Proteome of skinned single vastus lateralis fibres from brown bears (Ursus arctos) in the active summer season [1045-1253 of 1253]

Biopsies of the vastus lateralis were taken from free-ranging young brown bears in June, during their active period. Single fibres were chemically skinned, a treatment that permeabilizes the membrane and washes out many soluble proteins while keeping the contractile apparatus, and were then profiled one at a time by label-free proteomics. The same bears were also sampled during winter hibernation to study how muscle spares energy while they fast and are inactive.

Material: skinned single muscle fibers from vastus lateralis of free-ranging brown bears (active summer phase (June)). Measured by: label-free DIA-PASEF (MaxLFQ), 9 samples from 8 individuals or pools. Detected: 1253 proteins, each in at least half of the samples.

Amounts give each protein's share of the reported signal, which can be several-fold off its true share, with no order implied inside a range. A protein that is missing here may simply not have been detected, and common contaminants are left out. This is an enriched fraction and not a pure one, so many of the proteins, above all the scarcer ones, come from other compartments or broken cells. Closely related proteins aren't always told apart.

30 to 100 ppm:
* AKAP1 (A-kinase anchor protein 1, mitochondrial) [A0A3Q7XFH4]
* AKR1B1 (aldose reductase isoform X2) [A0A3Q7WYU8]
* AP2A1 (AP-2 complex subunit alpha) [A0A3Q7VI32]
* APMAP (adipocyte plasma membrane-associated protein) [A0A3Q7UA34]
* ARMCX3 (armadillo repeat-containing X-linked protein 3) [A0A3Q7UGR3]
* BANF1 (barrier-to-autointegration factor) [A0A3Q7URY0]
* CAD (CAD protein isoform X1) [A0A3Q7Y5P0]
* CAND2 (cullin-associated NEDD8-dissociated protein 2) [A0A3Q7V7P1]
* CCT5 (T-complex protein 1 subunit epsilon) [A0A3Q7WLS7]
* CD59 (CD59 glycoprotein) [A0A3Q7X127]
* CDIPT (CDP-diacylglycerol--inositol 3-phosphatidyltransferase) [A0A3Q7WER9]
* CEP83 (centrosomal protein of 83 kDa) [A0A3Q7WZ65]
* CHP1 (calcineurin B homologous protein 1) [A0A3Q7VD65]
* CIRBP (cold-inducible RNA-binding protein isoform X2) [A0A3Q7V1A4]
* CKB (creatine kinase B-type) [A0A3Q7X9G7]
* DARS (aspartate--tRNA ligase, cytoplasmic) [A0A3Q7XHJ3]
* DNAJB2 (dnaJ homolog subfamily B member 2 isoform X3) [A0A3Q7UH12]
* EIF4A1 (eukaryotic initiation factor 4A-I isoform X1) [A0A3Q7WV26]
* EMC1 (ER membrane protein complex subunit 1 isoform X2) [A0A3Q7XD64]
* EPRS (bifunctional glutamate/proline--tRNA ligase) [A0A3Q7Y672]
* FABP3 (fatty acid-binding protein, heart) [A0A3Q7XDR9]
* FN1 (fibronectin isoform X4) [A0A3Q7UHD3]
* FTH1 (Ferritin) [A0A3Q7V3I5]
* FYTTD1 (UAP56-interacting factor) [A0A3Q7URT5]
* GPX4 (Glutathione peroxidase) [A0A3Q7TKH2]
* HNRNPAB (heterogeneous nuclear ribonucleoprotein A/B isoform X2) [A0A3Q7VR14]
* HOMER3 (homer protein homolog 3) [A0A3Q7W503]
* ILF3 (interleukin enhancer-binding factor 3 isoform X1) [A0A3Q7TLQ9]
* IQGAP1 (ras GTPase-activating-like protein IQGAP1) [A0A3Q7WMG4]
* LOC113244886 (glutathione S-transferase Mu 4-like) [A0A3Q7UJJ4]
* MGST3 (microsomal glutathione S-transferase 3) [A0A3Q7X6N4]
* MICU2 (calcium uptake protein 2, mitochondrial isoform X1) [A0A3Q7V9G4]
* MRPL11 (39S ribosomal protein L11, mitochondrial isoform X1) [A0A3Q7VLT0]
* MRPL12 (39S ribosomal protein L12, mitochondrial) [A0A3Q7VNX1]
* MRPL19 (39S ribosomal protein L19, mitochondrial) [A0A3Q7UNQ3]
* MRPL28 (39S ribosomal protein L28, mitochondrial) [A0A3Q7VTG1]
* MRPL46 (39S ribosomal protein L46, mitochondrial) [A0A3Q7VZ22]
* MRPS11 (28S ribosomal protein S11, mitochondrial) [A0A3Q7XT34]
* MVP (major vault protein) [A0A3Q7WES4]
* NAMPT (Nicotinamide phosphoribosyltransferase) [A0A3Q7WYL5]
* PAFAH1B1 (Platelet-activating factor acetylhydrolase IB subunit alpha) [A0A3Q7XGX8]
* PDIA4 (Protein disulfide-isomerase A4) [A0A3Q7UFG4]
* PLIN5 (Perilipin) [A0A3Q7U9H2]
* PPP1CA (Serine/threonine-protein phosphatase) [A0A3Q7URQ6]
* PPP1R12A (Protein phosphatase 1 regulatory subunit) [A0A3Q7V389]
* PRKAA2 (Non-specific serine/threonine protein kinase) [A0A3Q7WHR6]
* PSMB2 (Proteasome subunit beta) [A0A3Q7Y5G6]
* PSMB3 (Proteasome subunit beta) [A0A3Q7X3F4]
* PSMC3 (26S proteasome regulatory subunit 6A isoform X1) [A0A3Q7W3M2]
* PYROXD2 (pyridine nucleotide-disulfide oxidoreductase domain-containing protein 2 isoform X3) [A0A3Q7UM65]
* RHOT1 (Mitochondrial Rho GTPase) [A0A3Q7WKB7]
* RUVBL2 (RuvB-like helicase) [A0A3Q7TNI3]
* SF3B3 (splicing factor 3B subunit 3) [A0A3Q7VFT5]
* SLC41A3 (solute carrier family 41 member 3) [A0A3Q7W7K3]
* SRPRA (signal recognition particle receptor subunit alpha) [A0A3Q7WI10]
* SSR4 (translocon-associated protein subunit delta isoform X2) [A0A3Q7UZN0]
* STAT1 (Signal transducer and activator of transcription) [A0A3Q7W005]
* STRAP (serine-threonine kinase receptor-associated protein) [A0A3Q7VZC3]
* TMED2 (transmembrane emp24 domain-containing protein 2) [A0A3Q7WZV7]
* TRIP10 (cdc42-interacting protein 4 isoform X1) [A0A3Q7TL92]
* TUBB6 (Tubulin beta chain) [A0A3Q7U1F3]

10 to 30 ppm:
* A2ML1 (alpha-2-macroglobulin-like protein 1 isoform X3) [A0A3Q7VAY7]
* ABCB10 (ATP-binding cassette sub-family B member 10, mitochondrial isoform X2) [A0A3Q7WEE1]
* ABCD1 (ATP-binding cassette sub-family D member 1) [A0A3Q7UZH9]
* ABCF1 (ATP-binding cassette sub-family F member 1 isoform X4) [A0A3Q7WPW0]
* ABLIM1 (actin-binding LIM protein 1 isoform X10) [A0A3Q7W5R1]
* ACAD11 (acyl-CoA dehydrogenase family member 11) [A0A3Q7VV56]
* ACOX1 (Acyl-coenzyme A oxidase) [A0A3Q7TV25]
* ACSM5 (acyl-coenzyme A synthetase ACSM5, mitochondrial isoform X1) [A0A3Q7WT17]
* ADPRHL1 (protein ADP-ribosylarginine hydrolase-like protein 1 isoform X2) [A0A3Q7U8A6]
* ADSSL1 (Adenylosuccinate synthetase isozyme 1) [A0A3Q7X9C1]
* AGPS (Alkylglycerone-phosphate synthase) [A0A3Q7V812]
* AHCYL1 (Adenosylhomocysteinase) [A0A3Q7UVM7]
* AKR1A1 (alcohol dehydrogenase) [A0A3Q7VYK9]
* AP1G1 (AP-1 complex subunit gamma) [A0A3Q7VPL4]
* ARCN1 (Coatomer subunit delta) [A0A3Q7VK97]
* ATIC (bifunctional purine biosynthesis protein PURH) [A0A3Q7VZ45]
* ATP6V0D1 (V-type proton ATPase subunit) [A0A3Q7VF99]
* BNIP3 (BCL2/adenovirus E1B 19 kDa protein-interacting protein 3) [A0A3Q7WIG1]
* CALD1 (caldesmon isoform X1) [A0A3Q7W235]
* CAND1 (cullin-associated NEDD8-dissociated protein 1) [A0A3Q7W3M7]
* CAPRIN1 (caprin-1) [A0A3Q7X122]
* CCT3 (T-complex protein 1 subunit gamma) [A0A3Q7VSG5]
* CCT4 (T-complex protein 1 subunit delta) [A0A3Q7TXY5]
* CCT7 (T-complex protein 1 subunit eta) [A0A3Q7UF09]
* CCT8 (T-complex protein 1 subunit theta isoform X1) [A0A3Q7WGN6]
* CD36 (platelet glycoprotein 4 isoform X1) [A0A3Q7VGZ4]
* CDK5RAP3 (CDK5 regulatory subunit-associated protein 3 isoform X2) [A0A3Q7W6U6]
* CENPV (centromere protein V) [A0A3Q7YAJ4]
* COPG1 (Coatomer subunit gamma) [A0A3Q7VX70]
* CRYZ (quinone oxidoreductase) [A0A3Q7VN08]
* CTSA (lysosomal protective protein) [A0A3Q7WCR3]
* CUNH10orf71 (cardiac-enriched FHL2-interacting protein) [A0A3Q7VH98]
* DCAF8 (DDB1- and CUL4-associated factor 8 isoform X1) [A0A3Q7USL7]
* DCTN1 (dynactin subunit 1 isoform X1) [A0A3Q7TQI7]
* DCTN2 (dynactin subunit 2 isoform X1) [A0A3Q7W3W2]
* DHODH (Dihydroorotate dehydrogenase (quinone), mitochondrial) [A0A3Q7VFN7]
* DNAJB5 (dnaJ homolog subfamily B member 5) [A0A3Q7XHY2]
* DUSP27 (inactive dual specificity phosphatase 27) [A0A3Q7VVZ4]
* DYNC1LI2 (Dynein light intermediate chain) [A0A3Q7W7X0]
* ECPAS (proteasome adapter and scaffold protein ECM29 isoform X2) [A0A3Q7WJR8]
* EFTUD2 (116 kDa U5 small nuclear ribonucleoprotein component) [A0A3Q7XYA5]
* EHBP1L1 (EH domain-binding protein 1-like protein 1 isoform X1) [A0A3Q7VM10]
* EHHADH (peroxisomal bifunctional enzyme) [A0A3Q7UWF6]
* EIF1 (eukaryotic translation initiation factor 1b) [A0A3Q7VUD9]
* EIF3G (Eukaryotic translation initiation factor 3 subunit G) [A0A3Q7ULX3]
* EIF4A3 (eukaryotic initiation factor 4A-III) [A0A3Q7UHU9]
* EIF5 (eukaryotic translation initiation factor 5) [A0A3Q7X9H6]
* EIF5A (Eukaryotic translation initiation factor 5A) [A0A3Q7XPE5]
* EIF5B (eukaryotic translation initiation factor 5B) [A0A3Q7VL81]
* EMC2 (ER membrane protein complex subunit 2) [A0A3Q7URY6]
* ETHE1 (persulfide dioxygenase ETHE1, mitochondrial isoform X1) [A0A3Q7UCJ2]
* FARSB (phenylalanine--tRNA ligase beta subunit) [A0A3Q7UGW5]
* FXR2 (fragile X mental retardation syndrome-related protein 2) [A0A3Q7YAC0]
* GCN1 (eIF-2-alpha kinase activator GCN1) [A0A3Q7X0N2]
* GDA (Guanine deaminase) [A0A3Q7Y3M0]
* GFPT1 (glutamine--fructose-6-phosphate aminotransferase [isomerizing] 1) [A0A3Q7VAC4]
* GPAT3 (glycerol-3-phosphate acyltransferase 3) [A0A3Q7WUX5]
* HDHD5 (haloacid dehalogenase-like hydrolase domain-containing 5) [A0A3Q7WWD1]
* HUWE1 (E3 ubiquitin-protein ligase HUWE1 isoform X5) [A0A3Q7U897]
* IBA57 (putative transferase CAF17, mitochondrial isoform X1) [A0A3Q7U823]
* ILF2 (interleukin enhancer-binding factor 2) [A0A3Q7VE12]
* ILVBL (acetolactate synthase-like protein isoform X1) [A0A3Q7VTX0]
* IPO7 (importin-7) [A0A3Q7UYK8]
* KARS (Lysine--tRNA ligase) [A0A3Q7UR10]
* KPNA1 (Importin subunit alpha) [A0A3Q7WJB8]
* KTN1 (kinectin isoform X4) [A0A3Q7UIY2]
* LAMB1 (laminin subunit beta-1) [A0A3Q7WXR5]
* LARP1 (la-related protein 1) [A0A3Q7XJL0]
* LOC113241987 (fumarylacetoacetate hydrolase domain-containing protein 2A isoform X1) [A0A3Q7UHT5]
* LOC113248295 (gephyrin) [A0A3Q7VRW5]
* LOC113248505 (SUN domain-containing protein 1-like isoform X1) [A0A3Q7V1R8]
* LOC113251944 (cytochrome c oxidase copper chaperone) [A0A3Q7WHQ6]
* LOC113252430 (cytochrome b5 type B) [A0A3Q7WKA9]
* LOC113257253 (histone H1x) [A0A3Q7V7X2]
* LOC113259257 (Annexin) [A0A3Q7X1E4]
* LRRC47 (leucine-rich repeat-containing protein 47) [A0A3Q7XM96]
* MAPT (Microtubule-associated protein) [A0A3Q7W5H3]
* MCAT (malonyl-CoA-acyl carrier protein transacylase, mitochondrial isoform X1) [A0A3Q7U4R0]
* MCCC2 (methylcrotonoyl-CoA carboxylase beta chain, mitochondrial isoform X2) [A0A3Q7VQV1]
* MECR (enoyl-[acyl-carrier-protein] reductase, mitochondrial isoform X1) [A0A3Q7X5L7]
* MLF2 (myeloid leukemia factor 2) [A0A3Q7W024]
* MME (neprilysin) [A0A3Q7UWE2]
* MRPL20 (39S ribosomal protein L20, mitochondrial) [A0A3Q7XE88]
* MRPL37 (39S ribosomal protein L37, mitochondrial) [A0A3Q7WTN5]
* MRPS31 (28S ribosomal protein S31, mitochondrial isoform X1) [A0A3Q7UKF6]
* MSI2 (RNA-binding protein Musashi homolog 2 isoform X2) [A0A3Q7WJL9]
* MYBBP1A (myb-binding protein 1A) [A0A3Q7XG02]
* NIT2 (omega-amidase NIT2) [A0A3Q7VZD2]
* NT5C3A (5'-nucleotidase) [A0A3Q7XPD6]
* NUP155 (nuclear pore complex protein Nup155) [A0A3Q7WCN2]
* PABPC1 (Polyadenylate-binding protein) [A0A3Q7US50]
* PAICS (multifunctional protein ADE2) [A0A3Q7WI69]
* PCMT1 (Protein-L-isoaspartate O-methyltransferase) [A0A3Q7W7E6]
* PFN1 (Profilin) [A0A3Q7XP66]
* PLIN3 (Perilipin) [A0A3Q7TL21]
* PNP (Purine nucleoside phosphorylase) [A0A3Q7VBK5]
* PPP3CC (Serine/threonine-protein phosphatase) [A0A3Q7WPJ5]
* PRKAB2 (5'-AMP-activated protein kinase subunit beta-2 isoform X1) [A0A3Q7W3M6]
* PSMC4 (26S proteasome regulatory subunit 6B) [A0A3Q7UCZ0]
* PSMC6 (26S proteasome regulatory subunit 10B) [A0A3Q7UZR6]
* PSMD7 (26S proteasome non-ATPase regulatory subunit 7) [A0A3Q7WKC3]
* PSMD8 (26S proteasome non-ATPase regulatory subunit 8) [A0A3Q7VJN9]
* PSME3 (proteasome activator complex subunit 3) [A0A3Q7X2N6]
* PTCD3 (pentatricopeptide repeat domain-containing protein 3, mitochondrial) [A0A3Q7UM24]
* PTPMT1 (phosphatidylglycerophosphatase and protein-tyrosine phosphatase 1) [A0A3Q7XWQ8]
* RAB21 (ras-related protein Rab-21) [A0A3Q7W3G7]
* RAB8B (ras-related protein Rab-8B) [A0A3Q7V839]
* RARS (arginine--tRNA ligase, cytoplasmic) [A0A3Q7XUA8]
* RDH13 (retinol dehydrogenase 13 isoform X1) [A0A3Q7U7N7]
* RPS24 (40S ribosomal protein S24) [A0A3Q7VGX0]
* RSU1 (ras suppressor protein 1) [A0A3Q7UTS8]
* S100A14 (protein S100-A14) [A0A3Q7TYV2]
* SCFD1 (sec1 family domain-containing protein 1) [A0A3Q7XR70]
* SEPT11 (septin-11 isoform X1) [A0A3Q7VXF3]
* SEPT7 (septin-7 isoform X3) [A0A3Q7VV15]
* SET (protein SET isoform X1) [A0A3Q7X6F9]
* SF3A3 (splicing factor 3A subunit 3) [A0A3Q7X511]
* SHMT2 (Serine hydroxymethyltransferase) [A0A3Q7X045]
* SIRT5 (NAD-dependent protein deacylase sirtuin-5, mitochondrial) [A0A3Q7W2D8]
* SNX2 (sorting nexin-2 isoform X1) [A0A3Q7WPS8]
* STAT3 (Signal transducer and activator of transcription) [A0A3Q7W635]
* STOML2 (stomatin-like protein 2, mitochondrial) [A0A3Q7XHX1]
* SUN2 (SUN domain-containing protein 2 isoform X1) [A0A3Q7VC31]
* SYNE1 (nesprin-1 isoform X4) [A0A3Q7VII2]
* TLN1 (talin-1 isoform X2) [A0A3Q7WKH3]
* TMED1 (transmembrane emp24 domain-containing protein 1 isoform X1) [A0A3Q7UM26]
* TRA2B (transformer-2 protein homolog beta isoform X2) [A0A3Q7UW22]
* UBAP2L (ubiquitin-associated protein 2-like isoform X4) [A0A3Q7TYN0]
* UBE4A (ubiquitin conjugation factor E4 A) [A0A3Q7WIL2]
* UBXN4 (UBX domain-containing protein 4) [A0A3Q7XHJ9]
* UPF1 (regulator of nonsense transcripts 1 isoform X2) [A0A3Q7VV50]
* USP15 (Ubiquitin carboxyl-terminal hydrolase) [A0A3Q7V3Q5]
* USP47 (ubiquitin carboxyl-terminal hydrolase 47 isoform X1) [A0A3Q7U2S2]
* USP9X (probable ubiquitin carboxyl-terminal hydrolase FAF-X isoform X2) [A0A3Q7XQM0]
* VARS (valine--tRNA ligase) [A0A3Q7V5Y9]
* YOD1 (ubiquitin thioesterase OTU1) [A0A3Q7VF49]

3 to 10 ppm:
* ABCC4 (multidrug resistance-associated protein 4 isoform X1) [A0A3Q7VAS6]
* ADSL (Adenylosuccinate lyase) [A0A3Q7VC07]
* CCT2 (T-complex protein 1 subunit beta) [A0A3Q7WZM8]
* CLTCL1 (Clathrin heavy chain) [A0A3Q7U1M9]
* DHX15 (pre-mRNA-splicing factor ATP-dependent RNA helicase DHX15) [A0A3Q7X7L7]
* ECHDC2 (enoyl-CoA hydratase domain-containing protein 2, mitochondrial isoform X3) [A0A3Q7UY15]
* EIF3M (Eukaryotic translation initiation factor 3 subunit M) [A0A3Q7X141]
* NSFL1C (NSFL1 cofactor p47 isoform X1) [A0A3Q7VCX2]
* NUCB1 (nucleobindin-1 isoform X2) [A0A3Q7UBN8]
* PDE4C (Phosphodiesterase) [A0A3Q7W4W1]
* RPS21 (40S ribosomal protein S21) [A0A3Q7WDD1]
* UBR3 (E3 ubiquitin-protein ligase) [A0A3Q7V8D4]